Title: D-3-phosphoglycerate dehydrogenase (serA), Mycolicibacterium smegmatis [MSMEG_2378]

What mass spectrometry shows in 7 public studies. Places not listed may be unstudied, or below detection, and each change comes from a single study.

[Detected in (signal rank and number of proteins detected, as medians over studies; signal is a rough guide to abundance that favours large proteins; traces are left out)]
• cultured cells | #76 of 3200 (6 studies, 25 to 320)

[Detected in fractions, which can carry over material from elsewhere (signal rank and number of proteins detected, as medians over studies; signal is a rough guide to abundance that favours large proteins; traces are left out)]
• cultured cells, soluble fraction | #58 of 1600 (1 study)
• cultured cells, ribosomes | #98 of 3100 (1 study)